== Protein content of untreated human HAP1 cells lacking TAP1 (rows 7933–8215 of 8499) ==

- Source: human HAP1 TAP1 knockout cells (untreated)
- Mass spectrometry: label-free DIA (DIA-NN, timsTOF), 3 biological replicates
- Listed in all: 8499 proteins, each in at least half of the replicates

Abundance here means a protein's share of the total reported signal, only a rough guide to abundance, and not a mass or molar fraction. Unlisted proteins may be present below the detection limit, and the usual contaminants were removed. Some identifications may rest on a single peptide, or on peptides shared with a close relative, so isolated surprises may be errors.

Gene	Accession	Description	Share (ppm)
MGAT5	Q09328	Alpha-1,6-mannosylglycoprotein 6-beta-N-acetylglucosaminyltransferase A	7.2
ZGRF1	Q86YA3	5'-3' DNA helicase ZGRF1	7.2
MITF	O75030	Microphthalmia-associated transcription factor	7.2
SLC10A4	Q96EP9	Sodium/bile acid cotransporter 4	7.2
CEP164	Q9UPV0	Centrosomal protein of 164 kDa	7.2
LIMK2	P53671	LIM domain kinase 2	7.2
WWC3	Q9ULE0	Protein WWC3	7.2
PREX1	Q8TCU6	Phosphatidylinositol 3,4,5-trisphosphate-dependent Rac exchanger 1 protein	7.2
PCDH9	Q9HC56	Protocadherin-9	7.2
VWA5B2	Q8N398	von Willebrand factor A domain-containing protein 5B2	7.1
RAB6D/RAB6C	Q53S08	Ras-related protein Rab-6D	7.1
C2CD2L	O14523	Phospholipid transfer protein C2CD2L	7.1
ZBTB1	Q9Y2K1	Zinc finger and BTB domain-containing protein 1	7.1
ANO8	Q9HCE9	Anoctamin-8	7.1
DNAL1	Q4LDG9	Dynein axonemal light chain 1	7.1
AMOTL2	Q9Y2J4	Angiomotin-like protein 2	7.1
OSBPL5	Q9H0X9	Oxysterol-binding protein-related protein 5	7.1
PAX2	Q02962	Paired box protein Pax-2	7.1
CA13	Q8N1Q1	Carbonic anhydrase 13	7
FBRSL1	Q9HCM7	Fibrosin-1-like protein	7
CES2	O00748	Cocaine esterase	7
BMPR1A	P36894	Bone morphogenetic protein receptor type-1A	7
KCTD21	Q4G0X4	BTB/POZ domain-containing protein KCTD21	7
PNMA8A	Q86V59	Paraneoplastic antigen-like protein 8A	7
POLQ	O75417	DNA polymerase theta	7
SREBF1	P36956	Sterol regulatory element-binding protein 1	7
CRTC1	Q6UUV9	CREB-regulated transcription coactivator 1	7
HEXIM2	Q96MH2	Protein HEXIM2	6.9
ATXN1L	P0C7T5	Ataxin-1-like	6.9
MINDY1	Q8N5J2	Ubiquitin carboxyl-terminal hydrolase MINDY-1	6.9
STXBP5	Q5T5C0	Syntaxin-binding protein 5	6.9
RBM48	Q5RL73	RNA-binding protein 48	6.9
ARL13B	Q3SXY8	ADP-ribosylation factor-like protein 13B	6.9
E2F5	Q15329	Transcription factor E2F5	6.9
KDM4C	Q9H3R0	Lysine-specific demethylase 4C	6.9
LIFR	P42702	Leukemia inhibitory factor receptor	6.9
ODC1	P11926	Ornithine decarboxylase	6.9
WHAMM	Q8TF30	WASP homolog-associated protein with actin, membranes and microtubules	6.9
ZC3H3	Q8IXZ2	Zinc finger CCCH domain-containing protein 3	6.9
CYB561	P49447	Transmembrane ascorbate-dependent reductase CYB561	6.9
DUSP14	O95147	Dual specificity protein phosphatase 14	6.8
IGLL5	B9A064	Immunoglobulin lambda-like polypeptide 5	6.8
MCOLN1	Q9GZU1	Mucolipin-1	6.8
OTUD3	Q5T2D3	OTU domain-containing protein 3	6.8
MBD4	O95243	Methyl-CpG-binding domain protein 4	6.8
DEPDC1B	Q8WUY9	DEP domain-containing protein 1B	6.8
DBNDD1	Q9H9R9	Dysbindin domain-containing protein 1	6.8
TAB3	Q8N5C8	TGF-beta-activated kinase 1 and MAP3K7-binding protein 3	6.8
FANCF	Q9NPI8	Fanconi anemia group F protein	6.8
TEPSIN	Q96N21	AP-4 complex accessory subunit Tepsin	6.8
TRAF5	O00463	TNF receptor-associated factor 5	6.8
MMP17	Q9ULZ9	Matrix metalloproteinase-17	6.7
EYA4	O95677	Protein phosphatase EYA4	6.7
VHL	P40337	von Hippel-Lindau disease tumor suppressor	6.7
DUS4L	O95620	tRNA-dihydrouridine(20a/20b) synthase [NAD(P)+]-like	6.7
PPP1R12B	O60237	Protein phosphatase 1 regulatory subunit 12B	6.7
SWSAP1	Q6NVH7	ATPase SWSAP1	6.7
TTLL4	Q14679	Tubulin monoglutamylase TTLL4	6.7
NBDY	A0A0U1RRE5	Negative regulator of P-body association	6.7
INO80D	Q53TQ3	INO80 complex subunit D	6.7
CUL9	Q8IWT3	Cullin-9	6.7
TMEM39B	Q9GZU3	Transmembrane protein 39B	6.7
LDLRAP1	Q5SW96	Low density lipoprotein receptor adapter protein 1	6.7
ATXN7L3	Q14CW9	Ataxin-7-like protein 3	6.6
CMC1	Q7Z7K0	COX assembly mitochondrial protein homolog	6.6
RND2	P52198	Rho-related GTP-binding protein RhoN	6.6
ZNF845	Q96IR2	Zinc finger protein 845	6.6
NIPA2	Q8N8Q9	Magnesium transporter NIPA2	6.6
NKX6-1	P78426	Homeobox protein Nkx-6.1	6.6
TEDC2	Q7L2K0	Tubulin epsilon and delta complex protein 2	6.6
PIPOX	Q9P0Z9	Peroxisomal sarcosine oxidase	6.6
MAML1	Q92585	Mastermind-like protein 1	6.6
ZSWIM6	Q9HCJ5	Zinc finger SWIM domain-containing protein 6	6.6
SLC35B1	P78383	Solute carrier family 35 member B1	6.6
LDHAL6B	Q9BYZ2	L-lactate dehydrogenase A-like 6B	6.6
METTL2A	Q96IZ6	tRNA N(3)-cytidine methyltransferase METTL2A	6.6
IL6ST	P40189	Interleukin-6 receptor subunit beta	6.5
SLC6A9	P48067	Sodium- and chloride-dependent glycine transporter 1	6.5
ARL4A	P40617	ADP-ribosylation factor-like protein 4A	6.5
MAPK11	Q15759	Mitogen-activated protein kinase 11	6.5
PLCB4	Q15147	1-phosphatidylinositol 4,5-bisphosphate phosphodiesterase beta-4	6.5
ITGB4	P16144	Integrin beta-4	6.5
BEND4	Q6ZU67	BEN domain-containing protein 4	6.5
TRPM7	Q96QT4	Transient receptor potential cation channel subfamily M member 7	6.5
STRIP2	Q9ULQ0	Striatin-interacting protein 2	6.4
C2orf72	A6NCS6	Uncharacterized protein C2orf72	6.4
RNF6	Q9Y252	E3 ubiquitin-protein ligase RNF6	6.4
ZNF611	Q8N823	Zinc finger protein 611	6.4
SNX16	P57768	Sorting nexin-16	6.4
SNAPC4	Q5SXM2	snRNA-activating protein complex subunit 4	6.4
SLC39A8	Q9C0K1	Metal cation symporter ZIP8	6.4
SNAPC1	Q16533	snRNA-activating protein complex subunit 1	6.4
UXS1	Q8NBZ7	UDP-glucuronic acid decarboxylase 1	6.4
ESCO1	Q5FWF5	N-acetyltransferase ESCO1	6.4
HROB	Q8N3J3	Homologous recombination OB-fold protein	6.4
RFFL	Q8WZ73	E3 ubiquitin-protein ligase rififylin	6.4
RNF167	Q9H6Y7	E3 ubiquitin-protein ligase RNF167	6.4
SLC25A38	Q96DW6	Mitochondrial glycine transporter	6.3
ASH1L	Q9NR48	Histone-lysine N-methyltransferase ASH1L	6.3
TRIM37	O94972	E3 ubiquitin-protein ligase TRIM37	6.3
CMTM8	Q8IZV2	CKLF-like MARVEL transmembrane domain-containing protein 8	6.3
RHOBTB3	O94955	Rho-related BTB domain-containing protein 3	6.3
ITPR1	Q14643	Inositol 1,4,5-trisphosphate-gated calcium channel ITPR1	6.3
BRI3	O95415	Membrane protein BRI3	6.3
ZNF483	Q8TF39	Zinc finger protein 483	6.3
PRICKLE3	O43900	Prickle planar cell polarity protein 3	6.3
LRP8	Q14114	Low-density lipoprotein receptor-related protein 8	6.3
APBA3	O96018	Amyloid-beta A4 precursor protein-binding family A member 3	6.3
SESN3	P58005	Sestrin-3	6.3
CRY2	Q49AN0	Cryptochrome-2	6.3
S100A8	P05109	Protein S100-A8	6.3
PRAMEF15/PRAMEF9	P0DUQ1	PRAME family member 15	6.3
ESAM	Q96AP7	Endothelial cell-selective adhesion molecule	6.2
CDK2AP1	O14519	Cyclin-dependent kinase 2-associated protein 1	6.2
AGFG2	O95081	Arf-GAP domain and FG repeat-containing protein 2	6.2
TUBD1	Q9UJT1	Tubulin delta chain	6.2
STRADB	Q9C0K7	STE20-related kinase adapter protein beta	6.2
CD200	P41217	OX-2 membrane glycoprotein	6.2
SLC2A8	Q9NY64	Solute carrier family 2, facilitated glucose transporter member 8	6.2
FAM199X	Q6PEV8	Protein FAM199X	6.2
MED21	Q13503	Mediator of RNA polymerase II transcription subunit 21	6.2
MCC	P23508	Colorectal mutant cancer protein	6.2
C4orf33	Q8N1A6	UPF0462 protein C4orf33	6.1
SIX5	Q8N196	Homeobox protein SIX5	6.1
SYPL2	Q5VXT5	Synaptophysin-like protein 2	6.1
NDEL1	Q9GZM8	Nuclear distribution protein nudE-like 1	6.1
HMGN2	P05204	Non-histone chromosomal protein HMG-17	6.1
MFSD14B	Q5SR56	Hippocampus abundant transcript-like protein 1	6.1
PCGF2	P35227	Polycomb group RING finger protein 2	6.1
LEPROT	O15243	Leptin receptor gene-related protein	6.1
SPATA13	Q96N96	Spermatogenesis-associated protein 13	6.1
RNF187	Q5TA31	E3 ubiquitin-protein ligase RNF187	6
GINM1	Q9NU53	Glycoprotein integral membrane protein 1	6
GET1	O00258	Guided entry of tail-anchored proteins factor 1	6
RUNX1	Q01196	Runt-related transcription factor 1	6
SLC35D2	Q76EJ3	Nucleotide sugar transporter SLC35D2	6
FZD6	O60353	Frizzled-6	6
TPRG1L	Q5T0D9	Tumor protein p63-regulated gene 1-like protein	6
DMTF1	Q9Y222	Cyclin-D-binding Myb-like transcription factor 1	6
SP4	Q02446	Transcription factor Sp4	6
GRIK2	Q13002	Glutamate receptor ionotropic, kainate 2	6
ETAA1	Q9NY74	Ewing's tumor-associated antigen 1	6
DACT3	Q96B18	Dapper homolog 3	5.9
ELFN1	P0C7U0	Protein ELFN1	5.9
SLC29A2	Q14542	Equilibrative nucleoside transporter 2	5.9
FLRT2	O43155	Leucine-rich repeat transmembrane protein FLRT2	5.9
ATG14	Q6ZNE5	Beclin 1-associated autophagy-related key regulator	5.9
C19orf25	Q9UFG5	UPF0449 protein C19orf25	5.9
PDGFC	Q9NRA1	Platelet-derived growth factor C	5.9
GATA2	P23769	Endothelial transcription factor GATA-2	5.9
ADAT1	Q9BUB4	tRNA-specific adenosine deaminase 1	5.9
BICC1	Q9H694	Protein bicaudal C homolog 1	5.9
ZBTB20	Q9HC78	Zinc finger and BTB domain-containing protein 20	5.9
UBXN2A	P68543	UBX domain-containing protein 2A	5.9
DCUN1D3	Q8IWE4	DCN1-like protein 3	5.9
ZFR2	Q9UPR6	Zinc finger RNA-binding protein 2	5.8
TPGS2	Q68CL5	Tubulin polyglutamylase complex subunit 2	5.8
C5orf34	Q96MH7	Uncharacterized protein C5orf34	5.8
SLFN5	Q08AF3	Schlafen family member 5	5.8
ZNF770	Q6IQ21	Zinc finger protein 770	5.8
RNF135	Q8IUD6	E3 ubiquitin-protein ligase RNF135	5.8
RCAN3	Q9UKA8	Calcipressin-3	5.8
PALB2	Q86YC2	Partner and localizer of BRCA2	5.8
DEPDC5	O75140	GATOR1 complex protein DEPDC5	5.7
MAP3K5	Q99683	Mitogen-activated protein kinase kinase kinase 5	5.7
HMX3	A6NHT5	Homeobox protein HMX3	5.7
SLF2	Q8IX21	SMC5-SMC6 complex localization factor protein 2	5.7
RUBCN	Q92622	Run domain Beclin-1-interacting and cysteine-rich domain-containing protein	5.7
PGGHG	Q32M88	Protein-glucosylgalactosylhydroxylysine glucosidase	5.7
FBXL3	Q9UKT7	F-box/LRR-repeat protein 3	5.7
BBS4	Q96RK4	BBSome complex member BBS4	5.7
MTHFSD	Q2M296	Methenyltetrahydrofolate synthase domain-containing protein	5.7
IFT70A	Q86WT1	Intraflagellar transport protein 70A	5.7
KLHL42	Q9P2K6	Kelch-like protein 42	5.7
ZNF709	Q8N972	Zinc finger protein 709	5.7
ZNF414	Q96IQ9	Zinc finger protein 414	5.6
UVSSA	Q2YD98	UV-stimulated scaffold protein A	5.6
ZBTB39	O15060	Zinc finger and BTB domain-containing protein 39	5.6
RTKN	Q9BST9	Rhotekin	5.6
SHLD2	Q86V20	Shieldin complex subunit 2	5.6
ANKRD49	Q8WVL7	Ankyrin repeat domain-containing protein 49	5.6
CDS1	Q92903	Phosphatidate cytidylyltransferase 1	5.6
CNTN1	Q12860	Contactin-1	5.6
ZNF407	Q9C0G0	Zinc finger protein 407	5.6
SLCO4A1	Q96BD0	Solute carrier organic anion transporter family member 4A1	5.6
ICAM5	Q9UMF0	Intercellular adhesion molecule 5	5.6
DGCR6	Q14129	Protein DGCR6	5.5
TBC1D12	O60347	TBC1 domain family member 12	5.5
OGFRL1	Q5TC84	Opioid growth factor receptor-like protein 1	5.5
ING1	Q9UK53	Inhibitor of growth protein 1	5.5
MCF2L	O15068	Guanine nucleotide exchange factor DBS	5.5
SLC25A26	Q70HW3	Mitochondrial S-adenosylmethionine carrier protein	5.5
MAGEF1	Q9HAY2	Melanoma-associated antigen F1	5.5
LMBRD1	Q9NUN5	Lysosomal cobalamin transport escort protein LMBD1	5.5
ZNF827	Q17R98	Zinc finger protein 827	5.5
FAM171A1	Q5VUB5	Protein FAM171A1	5.5
MBD6	Q96DN6	Methyl-CpG-binding domain protein 6	5.5
ADGRL2	O95490	Adhesion G protein-coupled receptor L2	5.5
GRAMD1B	Q3KR37	Protein Aster-B	5.5
MIER2	Q8N344	Mesoderm induction early response protein 2	5.5
SNX29	Q8TEQ0	Sorting nexin-29	5.5
MTG2	Q9H4K7	Mitochondrial ribosome-associated GTPase 2	5.5
ANKIB1	Q9P2G1	Ankyrin repeat and IBR domain-containing protein 1	5.4
DLGAP1	O14490	Disks large-associated protein 1	5.4
JAM2	P57087	Junctional adhesion molecule B	5.4
STMN3	Q9NZ72	Stathmin-3	5.4
KISS1R	Q969F8	KiSS-1 receptor	5.4
RPS6KA6	Q9UK32	Ribosomal protein S6 kinase alpha-6	5.4
TGIF2	Q9GZN2	Homeobox protein TGIF2	5.4
FBXO5	Q9UKT4	F-box only protein 5	5.4
ADARB1	P78563	Double-stranded RNA-specific editase 1	5.4
KLHL8	Q9P2G9	Kelch-like protein 8	5.4
C1QL1	O75973	C1q-related factor	5.3
CPEB4	Q17RY0	Cytoplasmic polyadenylation element-binding protein 4	5.3
BEND7	Q8N7W2	BEN domain-containing protein 7	5.3
FRAS1	Q86XX4	Extracellular matrix organizing protein FRAS1	5.3
FERRY3	Q9NQ89	Ferry endosomal RAB5 effector complex subunit 3	5.3
KATNBL1	Q9H079	KATNB1-like protein 1	5.3
RAD9A	Q99638	Cell cycle checkpoint control protein RAD9A	5.3
ZNF445	P59923	Zinc finger protein 445	5.3
SNRK	Q9NRH2	SNF-related serine/threonine-protein kinase	5.3
ANKRD9	Q96BM1	Ankyrin repeat domain-containing protein 9	5.3
BDP1	A6H8Y1	Transcription factor TFIIIB component B'' homolog	5.2
NPR3	P17342	Atrial natriuretic peptide receptor 3	5.2
PHF1	O43189	PHD finger protein 1	5.2
MAD2L1BP	Q15013	MAD2L1-binding protein	5.2
HACE1	Q8IYU2	E3 ubiquitin-protein ligase HACE1	5.2
R3HDM4	Q96D70	R3H domain-containing protein 4	5.2
DGCR2	P98153	Integral membrane protein DGCR2/IDD	5.2
ZFHX2	Q9C0A1	Zinc finger homeobox protein 2	5.2
ZBTB14	O43829	Zinc finger and BTB domain-containing protein 14	5.2
CDK19	Q9BWU1	Cyclin-dependent kinase 19	5.2
MAP6D1	Q9H9H5	MAP6 domain-containing protein 1	5.2
LZTS1	Q9Y250	Leucine zipper putative tumor suppressor 1	5.1
SH2D5	Q6ZV89	SH2 domain-containing protein 5	5.1
ATP1B2	P14415	Sodium/potassium-transporting ATPase subunit beta-2	5.1
ENO3	P13929	Beta-enolase	5.1
NPRL2	Q8WTW4	GATOR1 complex protein NPRL2	5.1
SLC36A1	Q7Z2H8	Proton-coupled amino acid transporter 1	5.1
RAD51D	O75771	DNA repair protein RAD51 homolog 4	5.1
RGS12	O14924	Regulator of G-protein signaling 12	5.1
TFDP3	Q5H9I0	Transcription factor Dp family member 3	5.1
SLX4IP	Q5VYV7	Protein SLX4IP	5.1
ZNF358	Q9NW07	Zinc finger protein 358	5
SS18L2	Q9UHA2	SS18-like protein 2	5
FEM1C	Q96JP0	Protein fem-1 homolog C	5
TFEB	P19484	Transcription factor EB	5
CLEC2B	Q92478	C-type lectin domain family 2 member B	5
IRS2	Q9Y4H2	Insulin receptor substrate 2	5
TUFT1	Q9NNX1	Tuftelin	5
PLEKHG2	Q9H7P9	Pleckstrin homology domain-containing family G member 2	5
ZNHIT1	O43257	Zinc finger HIT domain-containing protein 1	5
OLFM2	O95897	Noelin-2	5
SNAPC2	Q13487	snRNA-activating protein complex subunit 2	5
PER1	O15534	Period circadian protein homolog 1	5
CEP295	Q9C0D2	Centrosomal protein of 295 kDa	5
TBX3	O15119	T-box transcription factor TBX3	5
FMN2	Q9NZ56	Formin-2	5
MFSD14A	Q96MC6	Hippocampus abundant transcript 1 protein	5
CTBS	Q01459	Di-N-acetylchitobiase	5
RNF166	Q96A37	E3 ubiquitin-protein ligase RNF166	5
PCGF1	Q9BSM1	Polycomb group RING finger protein 1	5
TRIM68	Q6AZZ1	E3 ubiquitin-protein ligase TRIM68	5
GMCL1	Q96IK5	Germ cell-less protein-like 1	5
SGCB	Q16585	Beta-sarcoglycan	5
MACIR	Q96GV9	Macrophage immunometabolism regulator	4.9
RELL1	Q8IUW5	RELT-like protein 1	4.9
CHST7	Q9NS84	Carbohydrate sulfotransferase 7	4.9
RLN1	P04808	Prorelaxin H1	4.9
SFMBT2	Q5VUG0	Scm-like with four MBT domains protein 2	4.9
KLF16	Q9BXK1	Krueppel-like factor 16	4.9
ZNF273	Q14593	Zinc finger protein 273	4.9
CSGALNACT2	Q8N6G5	Chondroitin sulfate N-acetylgalactosaminyltransferase 2	4.9
CHRDL1	Q9BU40	Chordin-like protein 1	4.9
UQCC4	Q4G0I0	Ubiquinol-cytochrome c reductase complex assembly factor 4	4.9
BTG3	Q14201	Protein BTG3	4.9
ZBTB34	Q8NCN2	Zinc finger and BTB domain-containing protein 34	4.8
REXO5	Q96IC2	RNA exonuclease 5	4.8
LOX	P28300	Protein-lysine 6-oxidase	4.8
HMGXB3	Q12766	HMG domain-containing protein 3	4.8
ZNF655	Q8N720	Zinc finger protein 655	4.8
STX2	P32856	Syntaxin-2	4.8
MREG	Q8N565	Melanoregulin	4.8